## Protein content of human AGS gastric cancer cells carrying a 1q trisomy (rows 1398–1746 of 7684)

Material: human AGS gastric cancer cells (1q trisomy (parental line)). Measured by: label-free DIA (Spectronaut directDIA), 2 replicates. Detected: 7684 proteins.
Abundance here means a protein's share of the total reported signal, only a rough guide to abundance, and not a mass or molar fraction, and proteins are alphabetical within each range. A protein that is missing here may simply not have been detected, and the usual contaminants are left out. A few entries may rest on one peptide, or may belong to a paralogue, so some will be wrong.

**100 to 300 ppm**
Activator of basal transcription 1 (ABT1); Acetyl-CoA carboxylase 1 (ACACA); Acyl-coenzyme A thioesterase 13 (ACOT13); A disintegrin and metalloproteinase with thrombospondin motifs 4 (ADAMTS4); Gamma-adducin (ADD3); Alkyldihydroxyacetonephosphate synthase, peroxisomal (AGPS); Apoptosis-inducing factor 1, mitochondrial (AIFM1); Aldehyde dehydrogenase family 16 member A1 (ALDH16A1); Retinal dehydrogenase 2 (ALDH1A2); Aldehyde dehydrogenase X, mitochondrial (ALDH1B1); AP-1 complex subunit gamma-like 2 (AP1G2); DNA dC->dU-editing enzyme APOBEC-3C (APOBEC3C); ADP-ribosylation factor 5 (ARF5); Arfaptin-1 (ARFIP1); Rho GTPase-activating protein 18 (ARHGAP18); ADP-ribosylation factor-like protein 1 (ARL1); PRA1 family protein 3 (ARL6IP5); cAMP-regulated phosphoprotein 19 (ARPP19); ATP synthase F(0) complex subunit k, mitochondrial (ATP5MK).
ATP synthase peripheral stalk subunit F6, mitochondrial (ATP5PF); BRCA2 and CDKN1A-interacting protein (BCCIP); BH3-interacting domain death agonist (BID); Ribosome biogenesis protein BOP1 (BOP1); Ribosome biogenesis protein BRX1 homolog (BRIX1); Uncharacterized protein C1orf167 (C1orf167); Peripheral plasma membrane protein CASK (CASK); Cell division cycle 5-like protein (CDC5L); Cyclin-dependent kinase 11B (CDK11B); Cell surface hyaluronidase CEMIP2 (CEMIP2); Centromere protein F (CENPF); Charged multivesicular body protein 1a (CHMP1A); Charged multivesicular body protein 5 (CHMP5); Probable cytosolic iron-sulfur protein assembly protein CIAO1 (CIAO1); Cold-inducible RNA-binding protein (CIRBP); CLIP-associating protein 1 (CLASP1); Claudin-6 (CLDN6); Chloride intracellular channel protein 4 (CLIC4); CCHC-type zinc finger nucleic acid binding protein (CNBP).
COP9 signalosome complex subunit 4 (COPS4); Crk-like protein (CRKL); Cysteine and glycine-rich protein 1 (CSRP1); Cathepsin Z (CTSZ); Cullin-4A (CUL4A); Cytochrome b5 type B (CYB5B); Small ribosomal subunit protein mS29 (DAP3); Dynactin subunit 1 (DCTN1); DCN1-like protein 1 (DCUN1D1); ATP-dependent RNA helicase DDX19A (DDX19A); Probable ATP-dependent RNA helicase DDX23 (DDX23); Probable ATP-dependent RNA helicase DDX47 (DDX47); Exosome complex exonuclease RRP44 (DIS3); H/ACA ribonucleoprotein complex subunit DKC1 (DKC1); DnaJ homolog subfamily C member 7 (DNAJC7); DnaJ homolog subfamily C member 8 (DNAJC8); Deoxyribonuclease-2-alpha (DNASE2); Protein DOP1B (DOP1B); Dual specificity protein phosphatase 3 (DUSP3).
Cytoplasmic dynein 1 light intermediate chain 1 (DYNC1LI1); Probable rRNA-processing protein EBP2 (EBNA1BP2); 3-beta-hydroxysteroid-Delta(8),Delta(7)-isomerase (EBP); Ethylmalonyl-CoA decarboxylase (ECHDC1); Proteasome adapter and scaffold protein ECM29 (ECPAS); Eukaryotic translation initiation factor 5B (EIF5B); ER membrane protein complex subunit 1 (EMC1); Emerin (EMD); Ephrin type-A receptor 7 (EPHA7); Exosome complex component MTR3 (EXOSC6); Protein FAM107B (FAM107B); Protein FAM50A (FAM50A); Protein FAM98B (FAM98B); Phenylalanine--tRNA ligase alpha subunit (FARSA); Mitochondrial fission 1 protein (FIS1); FAD synthase (FLAD1); Flotillin-1 (FLOT1); Ras GTPase-activating protein-binding protein 2 (G3BP2); Galactocerebrosidase (GALC).
Galactose mutarotase (GALM); GTPase-activating protein and VPS9 domain-containing protein 1 (GAPVD1); Grancalcin (GCA); Glutamate--cysteine ligase regulatory subunit (GCLM); Gamma-glutamylcyclotransferase (GGCT); ARF GTPase-activating protein GIT2 (GIT2); Glutaredoxin-related protein 5, mitochondrial (GLRX5); Mannose-1-phosphate guanylyltransferase regulatory subunit alpha (GMPPA); Guanine nucleotide-binding protein subunit alpha-11 (GNA11); Guanine nucleotide-binding protein G(i) subunit alpha-1 (GNAI1); Guanine nucleotide-binding protein G(i) subunit alpha-2 (GNAI2); Guanine nucleotide-binding protein G(I)/G(S)/G(T) subunit beta-1 (GNB1); Guanine nucleotide-binding protein G(I)/G(S)/G(O) subunit gamma-12 (GNG12); Guanine nucleotide-binding protein G(I)/G(S)/G(O) subunit gamma-5 (GNG5); Guanine nucleotide-binding protein-like 3 (GNL3); Glucosamine 6-phosphate N-acetyltransferase (GNPNAT1); Golgi reassembly-stacking protein 2 (GORASP2); Glycerol-3-phosphate dehydrogenase, mitochondrial (GPD2); Glyoxylate reductase/hydroxypyruvate reductase (GRHPR).
GrpE protein homolog 1, mitochondrial (GRPEL1); Eukaryotic peptide chain release factor GTP-binding subunit ERF3B (GSPT2); Glutathione S-transferase Mu 4 (GSTM4); General transcription factor IIF subunit 1 (GTF2F1); General transcription factor IIF subunit 2 (GTF2F2); General transcription factor II-I (GTF2I); GTP-binding protein 4 (GTPBP4); Histone H1.3 (H1-3); Host cell factor 1 (HCFC1); Huntingtin-interacting protein 1-related protein (HIP1R); Hemicentin-1 (HMCN1); Hydroxymethylglutaryl-CoA synthase, cytoplasmic (HMGCS1); Non-histone chromosomal protein HMG-17 (HMGN2/HMGN3); Hydroxysteroid dehydrogenase-like protein 2 (HSDL2); Heat shock 70 kDa protein 14 (HSPA14); Heat shock 70 kDa protein 4L (HSPA4L); Isopentenyl-diphosphate Delta-isomerase 1 (IDI1); Insulin-like growth factor 2 mRNA-binding protein 2 (IGF2BP2); Immunity-related GTPase family Q protein (IRGQ).
Integrin beta-4 (ITGB4); Isovaleryl-CoA dehydrogenase, mitochondrial (IVD); Kinesin-like protein KIF2A (KIF2A); Importin subunit alpha-3 (KPNA4); Kinectin (KTN1); Ragulator complex protein LAMTOR1 (LAMTOR1); Delta(14)-sterol reductase LBR (LBR); LIM domain only protein 7 (LMO7); Lipoma-preferred partner (LPP); Leucine-rich repeat-containing protein 47 (LRRC47); U6 snRNA-associated Sm-like protein LSm4 (LSM4); U6 snRNA-associated Sm-like protein LSm6 (LSM6); Luc7-like protein 3 (LUC7L3); Acyl-protein thioesterase 2 (LYPLA2); Dolichyl-diphosphooligosaccharide--protein glycosyltransferase subunit MAGT1 (MAGT1); Alpha-mannosidase 2 (MAN2A1); Mitogen-activated protein kinase 14 (MAPK14); Microtubule-associated protein RP/EB family member 3 (MAPRE3); Methionine adenosyltransferase 2 subunit beta (MAT2B).
MOB-like protein phocein (MOB4); Large ribosomal subunit protein bL17m (MRPL17); Large ribosomal subunit protein bL19m (MRPL19); Large ribosomal subunit protein uL22m (MRPL22); Large ribosomal subunit protein mL37 (MRPL37); Large ribosomal subunit protein mL38 (MRPL38); Large ribosomal subunit protein mL45 (MRPL45); Large ribosomal subunit protein mL49 (MRPL49); Large ribosomal subunit protein mL50 (MRPL50); Small ribosomal subunit protein mS23 (MRPS23); Small ribosomal subunit protein mS34 (MRPS34); Ribosome-recycling factor, mitochondrial (MRRF); DNA mismatch repair protein Msh2 (MSH2); ATP synthase F(0) complex subunit a (MT-ATP6); Metastasis-associated protein MTA2 (MTA2); Protein LYRIC (MTDH); Bifunctional methylenetetrahydrofolate dehydrogenase/cyclohydrolase, mitochondrial (MTHFD2); Phosphatidylinositol-3,5-bisphosphate 3-phosphatase MTMR6 (MTMR6); Metaxin-1 (MTX1).
c-Myc-binding protein (MYCBP); MYG1 exonuclease (MYG1); Unconventional myosin-Id (MYO1D); N-alpha-acetyltransferase 10 (NAA10); NEDD8-activating enzyme E1 regulatory subunit (NAE1); Condensin-2 complex subunit G2 (NCAPG2); Nuclear cap-binding protein subunit 1 (NCBP1); Nck-associated protein 1 (NCKAP1); Nicastrin (NCSTN); NADH dehydrogenase [ubiquinone] 1 alpha subcomplex subunit 13 (NDUFA13); NADH dehydrogenase [ubiquinone] 1 alpha subcomplex subunit 5 (NDUFA5); Acyl carrier protein, mitochondrial (NDUFAB1); NADH dehydrogenase [ubiquinone] 1 beta subcomplex subunit 11, mitochondrial (NDUFB11); NADH-ubiquinone oxidoreductase 75 kDa subunit, mitochondrial (NDUFS1); NADH dehydrogenase [ubiquinone] iron-sulfur protein 2, mitochondrial (NDUFS2); NADH dehydrogenase [ubiquinone] flavoprotein 2, mitochondrial (NDUFV2); H/ACA ribonucleoprotein complex subunit 2 (NHP2); Protein NipSnap homolog 2 (NIPSNAP2); Deaminated glutathione amidase (NIT1).
Neurolysin, mitochondrial (NLN); NAD(P) transhydrogenase, mitochondrial (NNT); Nucleolar protein 6 (NOL6); Nucleolar and coiled-body phosphoprotein 1 (NOLC1); 5'-nucleotidase domain-containing protein 1 (NT5DC1); Nucleobindin-1 (NUCB1); Nucleobindin-2 (NUCB2); ADP-ribose pyrophosphatase, mitochondrial (NUDT9); Nuclear pore complex protein Nup153 (NUP153); Nuclear pore complex protein Nup205 (NUP205); Nucleoporin Nup43 (NUP43); Nuclear pore complex protein Nup85 (NUP85); Nuclear valosin-containing protein-like (NVL); Nuclear RNA export factor 1 (NXF1); Nucleoredoxin (NXN); OCIA domain-containing protein 1 (OCIAD1); OCIA domain-containing protein 2 (OCIAD2); Protein kinase C and casein kinase substrate in neurons protein 2 (PACSIN2); Serine/threonine-protein kinase PAK 2 (PAK2).
Poly(A) polymerase alpha (PAPOLA); Bifunctional 3'-phosphoadenosine 5'-phosphosulfate synthase 1 (PAPSS1); 2',5'-phosphodiesterase 12 (PDE12); Pescadillo homolog (PES1); Prefoldin subunit 2 (PFDN2); Prefoldin subunit 5 (PFDN5); 6-phosphofructo-2-kinase/fructose-2,6-bisphosphatase 2 (PFKFB2); Glucose 1,6-bisphosphate synthase (PGM2L1); Glycerol-3-phosphate phosphatase (PGP); Membrane-associated progesterone receptor component 2 (PGRMC2); Phosphatidylinositol-binding clathrin assembly protein (PICALM); Phosphatidylinositol 5-phosphate 4-kinase type-2 gamma (PIP4K2C); Phosphatidylinositol transfer protein beta isoform (PITPNB); Presequence protease, mitochondrial (PITRM1); Phospholipase A-2-activating protein (PLAA); Putative phospholipase B-like 2 (PLBD2); Multifunctional procollagen lysine hydroxylase and glycosyltransferase LH3 (PLOD3); Pyridoxal phosphate homeostasis protein (PLPBP); Mitochondrial-processing peptidase subunit alpha (PMPCA).
Bifunctional polynucleotide phosphatase/kinase (PNKP); Polymerase delta-interacting protein 2 (POLDIP2); DNA-directed RNA polymerases I and III subunit RPAC1 (POLR1C); DNA-directed RNA polymerase II subunit RPB1 (POLR2A); DNA-directed RNA polymerase II subunit RPB3 (POLR2C); DNA-directed RNA polymerases I, II, and III subunit RPABC1 (POLR2E); Phosphopantothenate--cysteine ligase (PPCS); Peptidyl-prolyl cis-trans isomerase D (PPID); RelA-associated inhibitor (PPP1R13L); Protein phosphatase 1 regulatory subunit 14B (PPP1R14B); Protein phosphatase inhibitor 2 (PPP1R2); Serine/threonine-protein phosphatase 2A catalytic subunit alpha isoform (PPP2CA); Serine/threonine-protein phosphatase 5 (PPP5C); Serine/threonine-protein phosphatase 6 regulatory subunit 1 (PPP6R1); Palmitoyl-protein thioesterase 1 (PPT1); Inactive tyrosine-protein kinase PRAG1 (PRAG1); Pre-mRNA-processing factor 6 (PRPF6); Phosphoribosyl pyrophosphate synthase-associated protein 2 (PRPSAP2); 26S proteasome non-ATPase regulatory subunit 12 (PSMD12).
26S proteasome non-ATPase regulatory subunit 4 (PSMD4); Inactive tyrosine-protein kinase 7 (PTK7); Tyrosine-protein phosphatase non-receptor type 11 (PTPN11); Poliovirus receptor (PVR); Partner of Y14 and mago (PYM1); Dihydropteridine reductase (QDPR); Ras-related protein Rab-6A (RAB6A); Geranylgeranyl transferase type-2 subunit alpha (RABGGTA); Rab-like protein 6 (RABL6); Ras-related protein Ral-A (RALA); Ras-related protein Rap-2b (RAP2B); E3 ubiquitin-protein ligase RBBP6 (RBBP6); RNA-binding protein 26 (RBM26); RNA-binding protein 4 (RBM4); Reticulocalbin-2 (RCN2); Retinol dehydrogenase 11 (RDH11); ATP-dependent DNA helicase Q1 (RECQL); RanBP2-like and GRIP domain-containing protein 3 (RGPD3); Replication protein A 70 kDa DNA-binding subunit (RPA1).
Ribulose-phosphate 3-epimerase (RPE); Ribosomal protein uL30-like (RPL7L1); Ribonuclease P protein subunit p30 (RPP30); Ribonucleoside-diphosphate reductase large subunit (RRM1); RRP12-like protein (RRP12); Ribosome biogenesis regulatory protein homolog (RRS1); RNA 3'-terminal phosphate cyclase (RTCA); RUN and FYVE domain-containing protein 1 (RUFY1); Protein S100-A14 (S100A14); Protein S100-A16 (S100A16); Protein scribble homolog (SCRIB); Protein SEC13 homolog (SEC13); Vesicle-trafficking protein SEC22b (SEC22B); SEC23-interacting protein (SEC23IP); Protein transport protein Sec61 subunit alpha isoform 2 (SEC61A2); Protein transport protein Sec61 subunit gamma (SEC61G); Selenide, water dikinase 1 (SEPHS1); Septin-11 (SEPTIN11); Seizure 6-like protein 2 (SEZ6L2).
Splicing factor 3A subunit 3 (SF3A3); Shiftless antiviral inhibitor of ribosomal frameshifting protein (SHFL); Adenosine 3'-phospho 5'-phosphosulfate transporter 1 (SLC35B2); SWI/SNF-related matrix-associated actin-dependent regulator of chromatin subfamily A member 5 (SMARCA5); SWI/SNF complex subunit SMARCC1 (SMARCC1); Structural maintenance of chromosomes protein 1A (SMC1A); Structural maintenance of chromosomes protein 2 (SMC2); Structural maintenance of chromosomes protein 4 (SMC4); Structural maintenance of chromosomes flexible hinge domain-containing protein 1 (SMCHD1); WD40 repeat-containing protein SMU1 (SMU1); U5 small nuclear ribonucleoprotein 40 kDa protein (SNRNP40); C-Jun-amino-terminal kinase-interacting protein 4 (SPAG9); Serine palmitoyltransferase 2 (SPTLC2); Sulfide:quinone oxidoreductase, mitochondrial (SQOR); Sequestosome-1 (SQSTM1); Signal recognition particle subunit SRP54 (SRP54); Succinate--CoA ligase [ADP-forming] subunit beta, mitochondrial (SUCLA2); Small ubiquitin-related modifier 2 (SUMO2); Transcription elongation factor SPT4 (SUPT4H1).
Nesprin-2 (SYNE2); TBC1 domain family member 4 (TBC1D4); Treacle protein (TCOF1); Very-long-chain enoyl-CoA reductase (TECR); Thimet oligopeptidase (THOP1); Mitochondrial import inner membrane translocase subunit TIM44 (TIMM44); Thymidine kinase, cytosolic (TK1); Translation machinery-associated protein 7 (TMA7); Calcium load-activated calcium channel (TMCO1); Transmembrane emp24 domain-containing protein 5 (TMED5); Transmembrane emp24 domain-containing protein 9 (TMED9); Porimin (TMEM123); Mitochondrial import receptor subunit TOM34 (TOMM34); Mitochondrial import receptor subunit TOM6 homolog (TOMM6); Transformer-2 protein homolog alpha (TRA2A); Translocating chain-associated membrane protein 1 (TRAM1); Translin-associated factor X-interacting protein 1 (TSNAXIP1); Tetratricopeptide repeat protein 1 (TTC1); Tubulin beta-1 chain (TUBB1).
Twinfilin-2 (TWF2); Thioredoxin reductase 1, cytoplasmic (TXNRD1); NEDD8-activating enzyme E1 catalytic subunit (UBA3); Ubiquitin-associated protein 2-like (UBAP2L); Ubiquitin-conjugating enzyme E2 A (UBE2A); Ubiquitin-conjugating enzyme E2 E1 (UBE2E1); Ubiquitin-conjugating enzyme E2 Z (UBE2Z); UBX domain-containing protein 1 (UBXN1); Ubiquitin-fold modifier-conjugating enzyme 1 (UFC1); Uridine 5'-monophosphate synthase (UMPS); Cytochrome b-c1 complex subunit 2, mitochondrial (UQCRC2); Cytochrome b-c1 complex subunit 6, mitochondrial (UQCRH); Cytochrome b-c1 complex subunit 8 (UQCRQ); Uroporphyrinogen decarboxylase (UROD); Ubiquitin carboxyl-terminal hydrolase 10 (USP10); Ubiquitin carboxyl-terminal hydrolase 7 (USP7); U3 small nucleolar RNA-associated protein 14 homolog A (UTP14A); WD repeat-containing protein 18 (WDR18); Exportin-5 (XPO5).
DNA repair protein XRCC1 (XRCC1); Zinc finger CCCH domain-containing protein 11A (ZC3H11A); Zinc finger CCCH domain-containing protein 15 (ZC3H15); Zinc finger protein 444 (ZNF444).

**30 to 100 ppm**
Cytoplasmic aconitate hydratase (ACO1); ATP synthase F(1) complex subunit epsilon, mitochondrial (ATP5F1E/ATP5F1EP2); Core-binding factor subunit beta (CBFB); Carbonyl reductase [NADPH] 1 (CBR1); Catechol O-methyltransferase (COMT); Eukaryotic initiation factor 4A-II (EIF4A2); Fanconi anemia group I protein (FANCI); Heterochromatin protein 1-binding protein 3 (HP1BP3); NADH dehydrogenase [ubiquinone] 1 beta subcomplex subunit 9 (NDUFB9); P antigen family member 4 (PAGE4); Sister chromatid cohesion protein PDS5 homolog B (PDS5B); Prefoldin subunit 4 (PFDN4); Procollagen-lysine,2-oxoglutarate 5-dioxygenase 1 (PLOD1); DNA-directed RNA polymerase II subunit RPB2 (POLR2B); Phosphoribosyl pyrophosphate synthase-associated protein 1 (PRPSAP1); Protein transport protein Sec16A (SEC16A).
Actin-histidine N-methyltransferase (SETD3); Superkiller complex protein 8 (SKIC8); Solute carrier family 15 member 4 (SLC15A4); Sorting nexin-27 (SNX27); Inactive C-alpha-formylglycine-generating enzyme 2 (SUMF2); Voltage-gated monoatomic cation channel TMEM109 (TMEM109).